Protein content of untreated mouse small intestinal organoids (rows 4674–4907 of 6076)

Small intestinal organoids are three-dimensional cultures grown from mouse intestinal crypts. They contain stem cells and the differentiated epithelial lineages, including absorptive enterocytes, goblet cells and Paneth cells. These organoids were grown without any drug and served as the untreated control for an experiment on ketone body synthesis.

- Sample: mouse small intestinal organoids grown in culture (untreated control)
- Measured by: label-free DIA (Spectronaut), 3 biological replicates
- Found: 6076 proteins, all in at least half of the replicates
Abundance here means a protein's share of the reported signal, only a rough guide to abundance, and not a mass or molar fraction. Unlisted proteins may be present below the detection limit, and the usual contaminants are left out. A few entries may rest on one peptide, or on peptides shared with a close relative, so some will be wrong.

| gene | protein | share (ppm) |
| --- | --- | --- |
| Stambp | STAM-binding protein | 17 |
| Ptk2b | Protein-tyrosine kinase 2-beta | 17 |
| Smagp | Small cell adhesion glycoprotein | 17 |
| Rmnd5a | E3 ubiquitin-protein ligase RMND5A | 17 |
| Gemin2 | Gem-associated protein 2 | 17 |
| Rpap1 | RNA polymerase II-associated protein 1 | 17 |
| Myo10 | Unconventional myosin-X | 17 |
| Ube2o | (E3-independent) E2 ubiquitin-conjugating enzyme UBE2O | 17 |
| Ccna2 | Cyclin-A2 | 17 |
| Ntaq1 | Protein N-terminal glutamine amidohydrolase | 17 |
| Jund | Transcription factor JunD | 17 |
| Tinagl1 | Tubulointerstitial nephritis antigen-like | 17 |
| Pum2 | Pumilio homolog 2 | 17 |
| Vps4a | Vacuolar protein sorting-associated protein 4A | 17 |
| Gtf2e2 | General transcription factor IIE subunit 2 | 17 |
| Stx4 | Syntaxin-4 | 17 |
| Trub2 | Pseudouridylate synthase TRUB2, mitochondrial | 17 |
| Arrdc1 | Arrestin domain-containing protein 1 | 17 |
| Stat6 | Signal transducer and transcription activator 6 | 17 |
| Glmp | Glycosylated lysosomal membrane protein | 17 |
| Nudt8 | Mitochondrial coenzyme A diphosphatase NUDT8 | 17 |
| Prpf18 | Pre-mRNA-splicing factor 18 | 17 |
| Gorab | RAB6-interacting golgin | 17 |
| Rnf181 | E3 ubiquitin-protein ligase RNF181 | 17 |
| Pan2 | PAN2-PAN3 deadenylation complex catalytic subunit Pan2 | 17 |
| Ddx51 | ATP-dependent RNA helicase DDX51 | 17 |
| Atad2 | ATPase family AAA domain-containing protein 2 | 17 |
| Mtmr12 | Myotubularin-related protein 12 | 17 |
| Coq8b | Atypical kinase COQ8B, mitochondrial | 17 |
| Slc39a7 | Zinc transporter SLC39A7 | 17 |
| Cdc42ep1 | Cdc42 effector protein 1 | 17 |
| Scml4 | Sex comb on midleg-like protein 4 | 17 |
| Gxylt1 | Glucoside xylosyltransferase 1 | 17 |
| Tsen15 | tRNA-splicing endonuclease subunit Sen15 | 17 |
| Cmip | C-Maf-inducing protein | 17 |
| Pcif1 | mRNA (2'-O-methyladenosine-N(6)-)-methyltransferase | 17 |
| Cln3 | Battenin | 17 |
| Ankrd13a | Ankyrin repeat domain-containing protein 13A | 17 |
| Ppp2r5a | Serine/threonine-protein phosphatase 2A 56 kDa regulatory subunit alpha isoform | 17 |
| Wdr45 | WD repeat domain phosphoinositide-interacting protein 4 | 17 |
| Kif21a | Kinesin-like protein KIF21A | 17 |
| Dmd | Dystrophin | 17 |
| Ppil4 | Peptidyl-prolyl cis-trans isomerase-like 4 | 17 |
| Spout1 | 28S rRNA (uridine-N(3))-methyltransferase | 17 |
| Med18 | Mediator of RNA polymerase II transcription subunit 18 | 17 |
| Kdm5c | Lysine-specific demethylase 5C | 17 |
| Alkbh5 | RNA demethylase ALKBH5 | 17 |
| Tmem263 | Transmembrane protein 263 | 17 |
| Erbb3 | Receptor tyrosine-protein kinase erbB-3 | 17 |
| Leo1 | RNA polymerase-associated protein LEO1 | 17 |
| Prmt3 | Protein arginine N-methyltransferase 3 | 17 |
| Inppl1 | Phosphatidylinositol 3,4,5-trisphosphate 5-phosphatase 2 | 17 |
| Rxra | Retinoic acid receptor RXR-alpha | 17 |
| Pnpla8 | Calcium-independent phospholipase A2-gamma | 17 |
| Fbxl8 | F-box/LRR-repeat protein 8 | 17 |
| Slc50a1 | Sugar transporter SWEET1 | 17 |
| Nts | Neurotensin/neuromedin N | 17 |
| Osbpl6 | Oxysterol-binding protein-related protein 6 | 17 |
| Akap7 | A-kinase anchor protein 7 isoform alpha | 17 |
| Tysnd1 | Peroxisomal leader peptide-processing protease | 17 |
| Glrx2 | Glutaredoxin-2, mitochondrial | 17 |
| Bid | BH3-interacting domain death agonist | 17 |
| Tmem30a | Cell cycle control protein 50A | 17 |
| Uevld | Ubiquitin-conjugating enzyme E2 variant 3 | 17 |
| Yipf6 | Protein YIPF6 | 17 |
| Farp2 | FERM, ARHGEF and pleckstrin domain-containing protein 2 | 17 |
| Fbxo38 | F-box only protein 38 | 17 |
| Synrg | Synergin gamma | 17 |
| Phip | PH-interacting protein | 16 |
| Rbm38 | RNA-binding protein 38 | 16 |
| Rock1 | Rho-associated protein kinase 1 | 16 |
| Eef1akmt2 | EEF1A lysine methyltransferase 2 | 16 |
| Fn3krp | Ketosamine-3-kinase | 16 |
| Ccdc97 | Coiled-coil domain-containing protein 97 | 16 |
| Usp16 | Ubiquitin carboxyl-terminal hydrolase 16 | 16 |
| Pde6d | Retinal rod rhodopsin-sensitive cGMP 3',5'-cyclic phosphodiesterase subunit delta | 16 |
| Lbp | Lipopolysaccharide-binding protein | 16 |
| Kdm2b | Lysine-specific demethylase 2B | 16 |
| Stx16 | Syntaxin-16 | 16 |
| Steep1 | STING ER exit protein | 16 |
| Brd7 | Bromodomain-containing protein 7 | 16 |
| Sumo2 | Small ubiquitin-related modifier 2 | 16 |
| Patj | InaD-like protein | 16 |
| Slc43a2 | Large neutral amino acids transporter small subunit 4 | 16 |
| Anxa1 | Annexin A1 | 16 |
| Chuk | Inhibitor of nuclear factor kappa-B kinase subunit alpha | 16 |
| Prkg2 | cGMP-dependent protein kinase 2 | 16 |
| Slc35a1 | CMP-sialic acid transporter | 16 |
| Galnt12 | Polypeptide N-acetylgalactosaminyltransferase 12 | 16 |
| Rmc1 | Regulator of MON1-CCZ1 complex | 16 |
| Rpf1 | Ribosome production factor 1 | 16 |
| Ngef | Ephexin-1 | 16 |
| Incenp | Inner centromere protein | 16 |
| Anapc7 | Anaphase-promoting complex subunit 7 | 16 |
| Nubpl | Iron-sulfur cluster transfer protein NUBPL | 16 |
| Vps50 | Syndetin | 16 |
| L1cam | Neural cell adhesion molecule L1 | 16 |
| Letmd1 | LETM1 domain-containing protein 1 | 16 |
| Dnmbp | Dynamin-binding protein | 16 |
| Aurka | Aurora kinase A | 16 |
| Tnfaip8 | Tumor necrosis factor alpha-induced protein 8 | 16 |
| Dhrs3 | Short-chain dehydrogenase/reductase 3 | 16 |
| Kif13a | Kinesin-like protein KIF13A | 16 |
| Glyctk | Glycerate kinase | 16 |
| Entpd2 | Ectonucleoside triphosphate diphosphohydrolase 2 | 16 |
| Fem1b | Protein fem-1 homolog B | 16 |
| Dlgap4 | Disks large-associated protein 4 | 16 |
| Actr5 | Actin-related protein 5 | 16 |
| Commd8 | COMM domain-containing protein 8 | 16 |
| Twf2 | Twinfilin-2 | 16 |
| Nom1 | Nucleolar MIF4G domain-containing protein 1 | 16 |
| Nenf | Neudesin | 16 |
| Arsa | Arylsulfatase A | 16 |
| Galnt6 | Polypeptide N-acetylgalactosaminyltransferase 6 | 16 |
| Taf5 | Transcription initiation factor TFIID subunit 5 | 16 |
| Stat3 | Signal transducer and activator of transcription 3 | 16 |
| Tbl1xr1 | F-box-like/WD repeat-containing protein TBL1XR1 | 16 |
| Ptp4a2 | Protein tyrosine phosphatase type IVA 2 | 16 |
| Slu7 | Pre-mRNA-splicing factor SLU7 | 16 |
| Ttyh3 | Protein tweety homolog 3 | 16 |
| Ddx28 | Probable ATP-dependent RNA helicase DDX28 | 16 |
| Xpnpep3 | Xaa-Pro aminopeptidase 3 | 16 |
| Flot2 | Flotillin-2 | 16 |
| Ddx24 | ATP-dependent RNA helicase DDX24 | 16 |
| Prkdc | DNA-dependent protein kinase catalytic subunit | 16 |
| Ciao3 | Cytosolic iron-sulfur assembly component 3 | 16 |
| Pex7 | Peroxisomal targeting signal 2 receptor | 16 |
| Heph | Hephaestin | 16 |
| Gpalpp1 | GPALPP motifs-containing protein 1 | 16 |
| Ensa | Alpha-endosulfine | 16 |
| Msh3 | DNA mismatch repair protein Msh3 | 16 |
| Guca2b | Guanylate cyclase activator 2B | 16 |
| Vrk2 | Serine/threonine-protein kinase VRK2 | 16 |
| Nde1/Ndel1 | Nuclear distribution protein nudE homolog 1 | 16 |
| B3glct | Beta-1,3-glucosyltransferase | 16 |
| Pde3a | cGMP-inhibited 3',5'-cyclic phosphodiesterase 3A | 16 |
| Nr2c1 | Nuclear receptor subfamily 2 group C member 1 | 16 |
| Nudt9 | ADP-ribose pyrophosphatase, mitochondrial | 16 |
| Aplp2 | Amyloid beta precursor like protein 2 | 16 |
| Ly75 | Lymphocyte antigen 75 | 16 |
| Ikbkb | Inhibitor of nuclear factor kappa-B kinase subunit beta | 16 |
| Lrrc14 | Leucine-rich repeat-containing protein 14 | 16 |
| Selenos | Selenoprotein S | 16 |
| Tbc1d24 | TBC1 domain family member 24 | 16 |
| Coq7 | NADPH-dependent 3-demethoxyubiquinone 3-hydroxylase, mitochondrial | 16 |
| Chek2 | Serine/threonine-protein kinase Chk2 | 16 |
| Tbc1d23 | TBC1 domain family member 23 | 16 |
| Brd9 | Bromodomain-containing protein 9 | 16 |
| Aak1 | AP2-associated protein kinase 1 | 16 |
| Clasp2 | CLIP-associating protein 2 | 16 |
| Kcnk1 | Potassium channel subfamily K member 1 | 16 |
| Smarcd1 | SWI/SNF-related matrix-associated actin-dependent regulator of chromatin subfamily D member 1 | 16 |
| Fig4 | Polyphosphoinositide phosphatase | 16 |
| Cdc27 | Cell division cycle protein 27 homolog | 16 |
| Setdb1 | Histone-lysine N-methyltransferase SETDB1 | 16 |
| Gtf2h4 | General transcription factor IIH subunit 4 | 16 |
| Itch | E3 ubiquitin-protein ligase Itchy | 16 |
| Pmf1 | Polyamine-modulated factor 1 | 16 |
| Foxa3 | Hepatocyte nuclear factor 3-gamma | 16 |
| Sarg | Specifically androgen-regulated gene protein | 16 |
| Slc4a2 | Anion exchange protein 2 | 16 |
| Abcb6 | ATP-binding cassette sub-family B member 6 | 16 |
| Q8C5K5 | Uncharacterized protein CXorf38 homolog | 16 |
| Commd1 | COMM domain-containing protein 1 | 16 |
| Q8VE95 | UPF0598 protein C8orf82 homolog | 16 |
| Rexo4 | RNA exonuclease 4 | 16 |
| Wfs1 | Wolframin | 16 |
| Gtf2h2 | General transcription factor IIH subunit 2 | 15 |
| Gltp | Glycolipid transfer protein | 15 |
| Oas1a | 2'-5'-oligoadenylate synthase 1A | 15 |
| Med17 | Mediator of RNA polymerase II transcription subunit 17 | 15 |
| Ubr2 | E3 ubiquitin-protein ligase UBR2 | 15 |
| Twnk | Twinkle mtDNA helicase | 15 |
| Hectd1 | E3 ubiquitin-protein ligase HECTD1 | 15 |
| Upp1 | Uridine phosphorylase 1 | 15 |
| Cyp2e1 | Cytochrome P450 2E1 | 15 |
| Mapre2 | Microtubule-associated protein RP/EB family member 2 | 15 |
| Cds2 | Phosphatidate cytidylyltransferase 2 | 15 |
| Aplf | Aprataxin and PNK-like factor | 15 |
| Nol8 | Nucleolar protein 8 | 15 |
| Smim8 | Small integral membrane protein 8 | 15 |
| Cdk2ap1 | Cyclin-dependent kinase 2-associated protein 1 | 15 |
| Nek9 | Serine/threonine-protein kinase Nek9 | 15 |
| Gnpat | Dihydroxyacetone phosphate acyltransferase | 15 |
| Pex12 | Peroxisome assembly protein 12 | 15 |
| Fabp6 | Gastrotropin | 15 |
| Rmnd1 | Required for meiotic nuclear division protein 1 homolog | 15 |
| Zfand6 | AN1-type zinc finger protein 6 | 15 |
| Cntn4 | Contactin-4 | 15 |
| Fam177a1 | Protein FAM177A1 | 15 |
| Cks2 | Cyclin-dependent kinases regulatory subunit 2 | 15 |
| Lias | Lipoyl synthase, mitochondrial | 15 |
| Daglb | Diacylglycerol lipase-beta | 15 |
| Dnajc16 | DnaJ homolog subfamily C member 16 | 15 |
| Tor3a | Torsin-3A | 15 |
| Sdcbp2 | Syntenin-2 | 15 |
| Dhrsx | Polyprenol dehydrogenase | 15 |
| Srxn1 | Sulfiredoxin-1 | 15 |
| Tmem102 | Transmembrane protein 102 | 15 |
| Rnaseh1 | Ribonuclease H1 | 15 |
| Nfrkb | Nuclear factor related to kappa-B-binding protein | 15 |
| Epm2aip1 | EPM2A-interacting protein 1 | 15 |
| Fsaf1 | 40S small subunit processome assembly factor 1 | 15 |
| Cldnd1 | Claudin domain-containing protein 1 | 15 |
| Poglut2 | Protein O-glucosyltransferase 2 | 15 |
| Impdh1 | Inosine-5'-monophosphate dehydrogenase 1 | 15 |
| Ergic2 | Endoplasmic reticulum-Golgi intermediate compartment protein 2 | 15 |
| Septin8 | Septin-8 | 15 |
| Tbc1d9b | TBC1 domain family member 9B | 15 |
| Arih2 | E3 ubiquitin-protein ligase ARIH2 | 15 |
| Fam234b | Protein FAM234B | 15 |
| Paip2 | Polyadenylate-binding protein-interacting protein 2 | 15 |
| Cdk12 | Cyclin-dependent kinase 12 | 15 |
| Hmgcs2 | Hydroxymethylglutaryl-CoA synthase, mitochondrial | 15 |
| Hnf1a | Hepatocyte nuclear factor 1-alpha | 15 |
| Ass1 | Argininosuccinate synthase | 15 |
| Snx8 | Sorting nexin-8 | 15 |
| Pals1 | Protein PALS1 | 15 |
| Alkbh3 | Alpha-ketoglutarate-dependent dioxygenase alkB homolog 3 | 15 |
| Lgals1 | Galectin-1 | 15 |
| Mbtd1 | MBT domain-containing protein 1 | 15 |
| Trappc12 | Trafficking protein particle complex subunit 12 | 15 |
| Dffa | DNA fragmentation factor subunit alpha | 15 |
| Cfb | Complement factor B | 15 |
| Rnf31 | E3 ubiquitin-protein ligase RNF31 | 15 |
| Fkbp10 | Peptidyl-prolyl cis-trans isomerase FKBP10 | 15 |
| Trim14 | Tripartite motif-containing protein 14 | 15 |
| Nedd1 | Protein NEDD1 | 15 |
| Ggcx | Vitamin K-dependent gamma-carboxylase | 15 |
| Pclaf | PCNA-associated factor | 15 |
| Ubxn6 | UBX domain-containing protein 6 | 15 |
| Rabgap1 | Rab GTPase-activating protein 1 | 15 |
| Ccdc159 | Coiled-coil domain-containing protein 159 | 15 |
| Lmbrd1 | Lysosomal cobalamin transport escort protein LMBD1 | 15 |